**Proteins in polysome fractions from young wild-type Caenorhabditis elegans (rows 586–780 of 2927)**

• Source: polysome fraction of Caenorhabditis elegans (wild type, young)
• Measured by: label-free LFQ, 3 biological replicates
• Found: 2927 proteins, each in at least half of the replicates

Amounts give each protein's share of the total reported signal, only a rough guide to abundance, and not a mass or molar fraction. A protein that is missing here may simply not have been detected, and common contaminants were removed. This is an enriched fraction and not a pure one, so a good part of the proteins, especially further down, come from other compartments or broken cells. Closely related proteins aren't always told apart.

| Gene name | Name | Abundance (ppm) |
| --- | --- | --- |
| brp-1 | Bypass of Response to Pheromone in yeast | 180 |
| lbp-9 | Fatty acid-binding protein homolog 9 | 180 |
| vha-6 | V-type proton ATPase 116 kDa subunit a 3 | 180 |
| C05C10.3 | Probable succinyl-CoA:3-ketoacid coenzyme A transferase, mitochondrial | 180 |
| CELE_Y38E10A.24 | Complex I-B12 | 180 |
| txdc-12.2 | Thioredoxin domain-containing protein | 180 |
| pas-6 | Proteasome subunit alpha type-1 | 180 |
| ima-2 | Importin subunit alpha-2 | 180 |
| sec-61 |  | 170 |
| C24H12.4 | RNA helicase | 170 |
| C07D8.6 | NADP-dependent oxidoreductase domain-containing protein | 170 |
| hxk-2 | Hexokinase | 170 |
| rnr-1 | Ribonucleoside-diphosphate reductase large subunit | 170 |
| eif-3.L | Eukaryotic translation initiation factor 3 subunit L | 170 |
| kin-3 | Casein kinase II subunit alpha | 170 |
| ngp-1 | Nucleolar GTP-binding protein 2 | 170 |
| sptl-1 | Serine palmitoyltransferase 1 | 170 |
| CELE_Y37E3.17 | Dimethylglycine dehydrogenase, mitochondrial | 170 |
| rab-11.1 | Ras-related protein rab-11.1 | 170 |
| let-805 | Fibronectin type-III domain-containing protein | 170 |
| sco-1 | Thioredoxin domain-containing protein | 170 |
| pfn-1 | Profilin-1 | 170 |
| fbp-1 | Fructose-1,6-bisphosphatase isozyme 2 | 170 |
| unc-44 | AO66 ankyrin | 170 |
| rpt-2 | Probable 26S proteasome regulatory subunit 4 | 170 |
| tars-1 | Threonine--tRNA ligase, cytoplasmic | 170 |
| eftu-2 | Tr-type G domain-containing protein | 170 |
| Y54F10AM.8 | Putative phospholipase B-like 3 | 170 |
| puf-12 | Pumilio domain-containing protein 12 | 160 |
| pas-5 | Proteasome subunit alpha type-5 | 160 |
| lam-2 | Laminin-like protein lam-2 | 160 |
| cct-5 | T-complex protein 1 subunit epsilon | 160 |
| uggt-1 | UDP-Glucose Glycoprotein glucosylTransferase | 160 |
| txdc-12.1 | Thioredoxin domain-containing protein | 160 |
| prdx-3 | Probable peroxiredoxin prdx-3 | 160 |
| mcm-5 | DNA replication licensing factor mcm-5 | 160 |
| ssb-1 | Lupus La protein | 160 |
| nars-1 | Asparagine--tRNA ligase, cytoplasmic | 160 |
| fard-1 | Fatty acyl-CoA reductase | 160 |
| d1054.10 | DUF1525 domain-containing protein | 160 |
| dyn-1 | Dynamin | 160 |
| gpc-2 | G protein gamma domain-containing protein | 160 |
| Y37D8A.2 | Putative phospholipase B-like 1 | 160 |
| rab-7 | Ras-related protein Rab-7a | 160 |
| rpt-6 | 26S proteasome regulatory subunit 8 | 160 |
| gpi-1 | Glucose-6-phosphate isomerase | 160 |
| arp-1 | Actin | 160 |
| perm-2 | Secreted protein | 160 |
| gop-3 | SAM50-like protein gop-3 | 160 |
| aagr-3 | Glucosidase II subunit alpha | 160 |
| Y48B6A.1 | Ribosome biogenesis protein BOP1 homolog | 160 |
| C11D2.7 | PUA domain-containing protein | 160 |
| CELE_T24H7.2 | Hypoxia up-regulated protein 1 | 160 |
| spl-1 | Sphingosine-1-phosphate lyase | 160 |
| CELE_F56B3.11 | Mitochondrial import inner membrane translocase subunit Tim21 | 160 |
| unc-116 | Kinesin heavy chain | 160 |
| B0511.6 | ATP-dependent RNA helicase | 160 |
| CELE_W04C9.2 | MICOS complex subunit MIC13 | 160 |
| rpt-3 | Probable 26S proteasome regulatory subunit 6B | 160 |
| CELE_W07E11.1 | glutamate synthase (NADH) | 160 |
| ttr-2 | Transthyretin-like protein 2 | 150 |
| rpn-8 | 26S proteasome non-ATPase regulatory subunit 7 | 150 |
| pfk-1.1 | ATP-dependent 6-phosphofructokinase 1 | 150 |
| T25B9.9 | 6-phosphogluconate dehydrogenase, decarboxylating | 150 |
| tin-13 | Mitochondrial import inner membrane translocase subunit tim-13 | 150 |
| emc-2 | ER membrane protein complex subunit 2 | 150 |
| tpi-1 | Triosephosphate isomerase | 150 |
| mcm-7 | DNA helicase | 150 |
| CELE_T02G5.7 | Acetyl-CoA C-acetyltransferase | 150 |
| CELE_F46H5.7 | AMPK1_CBM domain-containing protein | 150 |
| acox-1.2 | Acyl-coenzyme A oxidase acox-1.2 | 150 |
| mct-3 | Major facilitator superfamily (MFS) profile domain-containing protein | 150 |
| eif-3.D | Eukaryotic translation initiation factor 3 subunit D | 150 |
| pod-1 | Coronin-7 | 150 |
| acs-14 | 4-coumarate--CoA ligase | 150 |
| Y54E10A.10 | Ribosome production factor 2 homolog | 150 |
| ule-5 | Uterine Lumin Expressed/locailized | 150 |
| emb-4 | Intron-binding protein aquarius | 150 |
| CELE_Y47G6A.15 | DUF148 domain-containing protein | 150 |
| hrpu-2 | RRM domain-containing protein | 150 |
| sur-5 | Acetoacetyl-CoA synthetase | 150 |
| ant-1.3 | ADP/ATP translocase | 150 |
| gfat-1 | glutamine--fructose-6-phosphate transaminase (isomerizing) | 150 |
| ttr-15 | Transthyretin-like protein 15 | 150 |
| art-1 | Probable very-long-chain enoyl-CoA reductase art-1 | 150 |
| snrp-200 | U5 small nuclear ribonucleoprotein 200 kDa helicase | 140 |
| eelo-2 | Peptidase M3A/M3B catalytic domain-containing protein | 140 |
| sucl-1 | Succinate--CoA ligase [ADP/GDP-forming] subunit alpha, mitochondrial | 140 |
| rrsr-1 | Ribosome biogenesis regulatory protein homolog | 140 |
| hpd-1 | 4-hydroxyphenylpyruvate dioxygenase | 140 |
| CELE_W09C5.1 | Ribosome biogenesis protein NSA2 homolog | 140 |
| adss-1 | Adenylosuccinate synthetase | 140 |
| stl-1 | Stomatin-like protein stl-1 | 140 |
| rpn-2 | 26S proteasome non-ATPase regulatory subunit 1 | 140 |
| pars-1 | proline--tRNA ligase | 140 |
| ahsa-1 | Activator of Hsp90 ATPase AHSA1-like N-terminal domain-containing protein | 140 |
| eat-3 | Dynamin-like GTPase OPA1, mitochondrial | 140 |
| rpt-4 | Probable 26S proteasome regulatory subunit 10B | 140 |
| laf-1 | ATP-dependent RNA helicase laf-1 | 140 |
| lam-1 | Laminin subunit beta-1 | 140 |
| hip-1 | STI1 domain-containing protein | 140 |
| nex-3 | Annexin | 140 |
| copb-1 | Coatomer subunit beta | 140 |
| hecd-1 | E3 ubiquitin-protein ligase hecd-1 | 140 |
| CELE_W05F2.3 | Transmembrane protein | 140 |
| snr-1 | Small nuclear ribonucleoprotein Sm D3 | 140 |
| cyp-31a3 | CYtochrome P450 family | 140 |
| del-6 | Amiloride-sensitive sodium channel | 140 |
| rme-2 | EGF-like domain-containing protein | 140 |
| cmd-1 | Calmodulin | 140 |
| mcm-2 | DNA helicase | 140 |
| sod-1 | Superoxide dismutase [Cu-Zn] | 140 |
| spp-13 | Saposin B-type domain-containing protein | 140 |
| C29F7.3 | UMP-CMP kinase 1 | 140 |
| pgm-1 | phosphoglucomutase (alpha-D-glucose-1,6-bisphosphate-dependent) | 140 |
| dig-1 | Mesocentin | 140 |
| pmp-5 | ABC transporter domain-containing protein | 130 |
| let-711 | CCR4-NOT transcription complex subunit let-711 | 130 |
| spcs-2 | Signal peptidase complex subunit 2 | 130 |
| col-179 | Nematode cuticle collagen N-terminal domain-containing protein | 130 |
| ttr-16 | Transthyretin-like protein 16 | 130 |
| CELE_T07C4.3 | ANK_REP_REGION domain-containing protein | 130 |
| acox-1.1 | Acyl-coenzyme A oxidase acox-1.1 | 130 |
| hil-5 | Histone H1.5 | 130 |
| tald-1 | Transaldolase | 130 |
| I2HA90 | Major sperm protein | 130 |
| C43E11.9 | 60S ribosome subunit biogenesis protein NIP7 homolog | 130 |
| mcm-3 | DNA helicase | 130 |
| srpa-72 | Signal recognition particle subunit SRP72 | 130 |
| cth-2 | Putative cystathionine gamma-lyase 2 | 130 |
| sax-7 | Neuroglian | 130 |
| mpc-1 | Probable mitochondrial pyruvate carrier 1 | 130 |
| clic-1 | Clathrin light chain | 130 |
| tpp-2 | Tripeptidyl-peptidase 2 | 130 |
| map-2 | Methionine aminopeptidase 2 | 130 |
| erfa-1 | Eukaryotic peptide chain release factor subunit 1 | 130 |
| pyr-1 | Multifunctional protein pyr-1 | 130 |
| mthf-1 | Probable methylenetetrahydrofolate reductase (NADPH) | 130 |
| arrd-25 | Arrestin C-terminal-like domain-containing protein | 130 |
| CELE_F55A11.1 | EF-hand domain-containing protein | 130 |
| CELE_T28D6.6 | Developmentally-regulated GTP-binding protein 1 | 120 |
| cdr-6 | CaDmium Responsive | 120 |
| slc-25a18.1 | Mitochondrial glutamate carrier 1 | 120 |
| mup-2 | Troponin T | 120 |
| srpa-68 | Signal recognition particle subunit SRP68 | 120 |
| CELE_Y22D7AL.10 | 10 kDa heat shock protein, mitochondrial | 120 |
| ndus-8 | Probable NADH dehydrogenase [ubiquinone] iron-sulfur protein 8, mitochondrial | 120 |
| F27D4.4 | Zinc finger CCCH domain-containing protein 15 homolog | 120 |
| abcf-1 | ABC transporter domain-containing protein | 120 |
| CELE_K08F4.3 | Translocon-associated protein subunit beta | 120 |
| kynu-1 | Kynureninase | 120 |
| vha-20 | Vacuolar H ATPase | 120 |
| B0250.5 | Probable 3-hydroxyisobutyrate dehydrogenase, mitochondrial | 120 |
| scav-3 | Sensory neuron membrane protein 2 | 120 |
| lap-2 | Putative aminopeptidase W07G4.4 | 120 |
| gst-1 | Glutathione S-transferase P | 120 |
| vha-9 | Probable V-type proton ATPase subunit F | 120 |
| erm-1 | Moesin/ezrin/radixin homolog 1 | 120 |
| CELE_K07E3.4 | formate--tetrahydrofolate ligase | 120 |
| acox-1.5 | Probable acyl-coenzyme A oxidase acox-1.5 | 120 |
| phy-2 | Prolyl 4-hydroxylase subunit alpha-2 | 120 |
| ruvb-2 | RuvB-like 2 | 120 |
| fkb-2 | Peptidyl-prolyl cis-trans isomerase | 120 |
| dnj-13 | DnaJ homolog subfamily B member 13 | 120 |
| cdc-48.1 | Transitional endoplasmic reticulum ATPase homolog 1 | 120 |
| ifet-1 | Translational repressor ifet-1 | 120 |
| dhs-25 | (3R)-3-hydroxyacyl-CoA dehydrogenase | 120 |
| ddp-1 | Mitochondrial import inner membrane translocase subunit Tim8 | 120 |
| nola-3 | Putative H/ACA ribonucleoprotein complex subunit 3 | 120 |
| mrps-30 | Mitochondrial Ribosomal Protein, Small | 120 |
| pcyt-1 | Putative choline-phosphate cytidylyltransferase | 110 |
| mrpl-44 | Large ribosomal subunit protein mL44 | 110 |
| tmem-120 | Transmembrane protein 120 homolog | 110 |
| C18A3.3 | Probable rRNA-processing protein EBP2 homolog | 110 |
| vha-15 | Probable V-type proton ATPase subunit H 2 | 110 |
| imp-2 | Intramembrane protease 2 | 110 |
| lin-53 | Probable histone-binding protein lin-53 | 110 |
| acdh-10 | Probable medium-chain specific acyl-CoA dehydrogenase 10, mitochondrial | 110 |
| alh-9 | Putative aldehyde dehydrogenase family 7 member A1 homolog | 110 |
| mce-1 | Methylmalonyl-CoA epimerase, mitochondrial | 110 |
| C37C3.2 | Eukaryotic translation initiation factor 5 | 110 |
| col-19 | Cuticle collagen 19 | 110 |
| sma-1 | Spectrin beta chain | 110 |
| acdh-7 | Medium-chain specific acyl-CoA dehydrogenase, mitochondrial | 110 |
| his-74 | Histone H3.3-like type 2 | 110 |
| CELE_ZC449.5 | Proteoglycan 4 | 110 |
| hphd-1 | Hydroxyacid-oxoacid transhydrogenase, mitochondrial | 110 |
| gly-5 | Polypeptide N-acetylgalactosaminyltransferase 5 | 110 |
| mog-2 | Probable U2 small nuclear ribonucleoprotein A' | 110 |
| R05D3.6 | Putative ATP synthase subunit epsilon, mitochondrial | 110 |
| tba-1 | Tubulin alpha chain | 110 |
| cps-6 | Endonuclease G, mitochondrial | 110 |
| mccc-2 | Probable methylcrotonoyl-CoA carboxylase beta chain, mitochondrial | 110 |
| nucb-1 | NUCleoBindin homolog | 110 |
| grd-5 | Ground-like domain-containing protein | 110 |